E3 ubiquitin-protein ligase RNF25 (Rnf25), Mus musculus [Q9QZR0]

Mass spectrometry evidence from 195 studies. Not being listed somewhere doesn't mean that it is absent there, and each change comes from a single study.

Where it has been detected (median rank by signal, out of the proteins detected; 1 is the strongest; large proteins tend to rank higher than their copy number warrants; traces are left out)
E0771 cells  #1100 of 6000 (1 study)
cytotoxic T cells  #1500 of 6800 (2 studies, 1300 to 1800)
MII oocytes  #1600 of 5200 (3 studies, 1500 to 1800)
late 1-cell embryo  #1600 of 5200 (2 studies, 1500 to 1800)
calvarial osteoblasts  #1600 of 4800 (1 study)
late 2-cell embryo  #1700 of 5200 (2 studies, 1600 to 1900)
full-grown oocytes  #1500 of 3400 (1 study)
Hepa 1-6 cells  #1700 of 4500 (1 study)
midbrain  #1900 of 5100 (1 study)
activated CD4+ T cells  #1900 of 4800 (1 study)
oocytes and preimplantation embryos  #1500 of 2600 (1 study)
mast cells  #2600 of 6600 (1 study)
oocytes  #1900 of 3600 (3 studies, 230 to 2300)
testis  #3000 of 8400 (5 studies, 2000 to 5500)
naive CD4+ T cells  #2200 of 4500 (1 study)
B16-F10 cells  #2900 of 7400 (1 study)
posterior presomitic mesoderm  #3000 of 7400 (1 study)
CGR8 cells  #2700 of 6000 (1 study)
MH22a cells  #2800 of 6300 (1 study)
pancreas  #3200 of 7900 (1 study)
pancreatic epithelial cells  #2700 of 5400 (1 study)
activated splenocytes  #2700 of 5000 (1 study)
blood myeloid cells  #2900 of 6000 (1 study)
podocytes  #3300 of 7400 (1 study)
thalamus  #3600 of 8800 (1 study)
bone marrow inflammatory monocytes  #3200 of 6700 (1 study)
BV-2 cells  #3300 of 7100 (2 studies, 2600 to 4000)
bone marrow neutrophils  #2600 of 4200 (1 study)
round spermatids  #3100 of 6100 (2 studies, 2800 to 3500)
skin fibroblasts  #3000 of 5400 (1 study)
pluripotent stem cells  #3500 of 7000 (1 study)
embryo  #3000 of 5400 (2 studies, 2200 to 3900)
cortical neurons  #3500 of 6900 (3 studies, 3200 to 3900)
spleen  #3900 of 8600 (3 studies, 3100 to 4000)
anterior presomitic mesoderm  #3700 of 7500 (1 study)
embryonic stem cells  #3400 of 6400 (9 studies, middle half 3100 to 4200)
NIH-3T3 cells  #3500 of 6800 (1 study)
Ba/F3 cells  #3000 of 4900 (1 study)
diaphragm  #3400 of 6100 (1 study)
somites  #3800 of 7500 (1 study)
B cells  #3700 of 7000 (2 studies, 2800 to 4500)
pancreatic islets  #3700 of 7200 (4 studies, 2400 to 4300)
fibroblasts  #4000 of 7900 (1 study)
bone marrow  #3500 of 6200 (1 study)
epididymal white adipose tissue  #3100 of 4800 (1 study)
liver  #3700 of 6600 (21 studies, middle half 3200 to 4500)
immortalized bone marrow-derived macrophages  #3100 of 4600 (2 studies, 2100 to 4200)
spermatogonia  #3500 of 5900 (2 studies, 3000 to 4000)
muscle stem cells  #3500 of 5900 (2 studies, 2400 to 4700)
embryo head  #4000 of 7400 (1 study)
hippocampus  #3800 of 6600 (10 studies, middle half 2800 to 4200)
mIMCD3 cells  #3500 of 5500 (1 study)
lung tumor  #3500 of 5500 (1 study)
bone marrow-derived macrophages  #4200 of 7800 (3 studies, 4100 to 4400)
blood progenitor cells  #4300 of 8300 (1 study)
CD8+ T cells  #4200 of 7700 (5 studies, 3100 to 4900)
ML-1 cells  #4100 of 7100 (1 study)
retina  #4200 of 7500 (2 studies, 3200 to 5200)
hypothalamus  #4000 of 6700 (2 studies, 3600 to 4400)
BMA3.1A7 cells  #3700 of 5500 (1 study)
prefrontal cortex  #3800 of 5700 (2 studies, 3300 to 4300)
head  #3800 of 5800 (1 study)
C2C12 cells  #4200 of 7200 (1 study)
B16 cells  #3700 of 5600 (1 study)
microglia  #4200 of 7000 (3 studies, 3400 to 4800)
striatum  #4300 of 7200 (4 studies, 2000 to 5000)
NSC-34 cells  #4000 of 6300 (1 study)
embryonic fibroblasts  #4100 of 6600 (14 studies, middle half 3500 to 4800)
pancreatic cancer cells  #4300 of 7100 (1 study)
cerebral cortex  #4300 of 6900 (6 studies, 3900 to 5000)
CD4+ T cells  #4400 of 7100 (6 studies, 3500 to 5100)
activated B cells  #4600 of 7800 (2 studies, 3800 to 5400)
Neuro-2a cells  #4500 of 7200 (2 studies, 4200 to 4800)
T cells  #4400 of 6800 (2 studies, 4200 to 4600)
colon epithelial cells  #4400 of 6800 (1 study)
hippocampal neurons  #4800 of 8000 (1 study)
forearm bone  #4300 of 6400 (1 study)
lymph node T cells  #4500 of 7000 (1 study)
IMG microglial cells  #4800 of 7700 (2 studies, 4600 to 4900)
hepatoma cells  #5100 of 8600 (1 study)
kidney  #4500 of 6700 (3 studies, 4000 to 5200)
brain  #4700 of 7400 (9 studies, middle half 4000 to 4800)
glomeruli  #5400 of 9700 (1 study)
sciatic nerve  #4600 of 7000 (3 studies, 4100 to 4700)
Th2 cells  #4700 of 7200 (2 studies, 4500 to 4800)
kidney glomerulus  #5200 of 8800 (1 study)
peritoneal macrophages  #4600 of 6800 (1 study)
dorsal root ganglion  #5400 of 8800 (2 studies, 5200 to 5500)
ovary  #4700 of 6900 (2 studies, 4100 to 5400)
cultured microglia  #4800 of 7000 (1 study)
large intestine  #4900 of 7300 (1 study)
lung fibroblasts  #4900 of 7100 (1 study)
spinal cord stem cell cultures  #5200 of 7700 (1 study)
thymus  #5300 of 7900 (2 studies, 5100 to 5400)
hippocampal graft (Homo sapiens with Mus musculus)  #5200 of 7600 (1 study)
spinal cord macrophages  #5600 of 8400 (1 study)
primary neurons  #5900 of 9200 (1 study)
lung  #6100 of 9100 (3 studies, 4600 to 6700)

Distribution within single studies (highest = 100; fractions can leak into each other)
MII oocytes 100, late 1-cell embryo 100, late 2-cell embryo 90, 4-cell embryo 79, down to blastocyst 32
fractions of neural stem cells: cytosol 100, whole 69, nucleus 38

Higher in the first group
LPS and IL-4 (24 h) vs naive [CD19+ B cells sorted from lymph nodes of adult C57BL/6 mice]: 1.6x (n=3)
anti-CD40 + IL-4 (40 h) vs naive [B cells purified from lymph nodes of adult C57BL/6 mice]: 1.7x (n=3)
anti-IgM + anti-CD40 (40 h) vs naive [B cells purified from lymph nodes of adult C57BL/6 mice]: 1.6x (n=3)
anti-IgM + anti-CD40 + IL-4 (40 h) vs naive [B cells purified from lymph nodes of adult C57BL/6 mice]: 1.8x (n=3)
anti-IgM + IL-4 (40 h) vs naive [B cells purified from lymph nodes of adult C57BL/6 mice]: 2x (n=3)
CD3/CD28 stimulation for 48 h vs not stimulated, Foxk1 knockout [CD8+ T cells from wild-type mice]: 1.7x (n=4)
day 3 vs day 0 of reprogramming, CYLD-deficient [mouse embryonic fibroblasts and early iPSC colonies during reprogramming with Yamanaka factors]: 1.8x (n=3)
72 h of epiblast-like cell induction vs untreated [mouse embryonic stem cells (E14TG2a) differentiated towards epiblast-like cells]: 1.5x (n=4)
serum/LIF steady state vs 2iL ground state [mouse E14Tg2a embryonic stem cells]: 1.8x (n=3)
48 h vs 0 h [mouse embryonic stem cell-derived gastruloids]: 1.5x (n=3)
72 h vs 0 h [mouse embryonic stem cell-derived gastruloids]: 1.9x (n=3)
96 h vs 0 h [mouse embryonic stem cell-derived gastruloids]: 1.5x (n=3)
Foxn1 overexpression vs GFP control, both in normoxia [cultured mouse keratinocytes co-cultured with dermal fibroblasts]: 2.3x
Foxn1 overexpression vs GFP control, both in hypoxia [cultured mouse keratinocytes co-cultured with dermal fibroblasts]: 2.9x
postnatal day 5 vs day 2 [oocytes isolated from mouse ovaries]: 2.8x (n=6)
postnatal day 10 vs day 5 [oocytes isolated from mouse ovaries]: 1.7x (n=6)
round spermatids vs late diplotene spermatocytes [sorted male germ cells from mouse testis]: 2.1x (n=3)
spared nerve injury vs sham surgery, 14 days after [sciatic nerve of 4-week-old male mice]: 1.5x (n=6)
early pachytene vs zygotene spermatocytes [sorted male germ cells from mouse testis]: 3.5x (n=3)

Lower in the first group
rapamycin vs no rapamycin, both with anti-IgM + anti-CD40 + IL-4 [primary B cells from mouse lymph nodes, activated in culture]: 1.6x (n=3)
Compound 27 Elovl1 inhibitor (7 days) vs vehicle [membrane fraction of bone marrow cells from INR leukemic mice co-cultured with bone marrow endothelial cells]: 2.1x (n=3)
CYLD-deficient vs wild-type, day 4 of reprogramming [mouse embryonic fibroblasts and early iPSC colonies during reprogramming with Yamanaka factors]: 2.1x (n=3)
Pam3CSK4 priming then transfected Kdo2-lipid A vs untreated [immortalized bone-marrow-derived macrophages from mice]: 2.8x (n=3)
4F mini-oocytes (day 21) vs in vivo fully grown oocytes [oocyte-like cells (mini-oocytes) induced in culture from mouse embryonic stem cells vs fully grown oocytes collected from ovaries of mice]: 1.6x (n=3)
24 h 2D culture of primary hepatocytes vs whole liver [primary hepatocytes isolated from liver of adult male C57BL/6NTac mice and 2D-cultured vs liver of adult male C57BL/6NTac mice]: 2.7x (n=8)
zygotene vs leptotene spermatocytes [sorted male germ cells from mouse testis]: 3.2x (n=3)
fluvastatin pre-treatment vs none, both LPS + IL-4 in cholesterol-free medium [splenic B cells from adult C57BL/6J mice]: 2.2x (n=4)

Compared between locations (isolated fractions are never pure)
kidney vs brain [Mus musculus]: 1.6x lower (n=2)
liver vs brain [Mus musculus]: 1.4x lower (n=2)
nucleus vs whole cell input [mouse neural stem cells]: 1.9x lower (n=4)
nucleus vs cytosol [mouse neural stem cells]: 2.7x lower (n=4)

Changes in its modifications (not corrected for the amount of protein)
Y429 phosphotyrosine (Q9QZR0): Fgfr2 lacking exon 18 vs full-length Fgfr2 [mouse NMuMG mammary epithelial cells stably expressing the indicated construct]: 3.1x lower (n=3)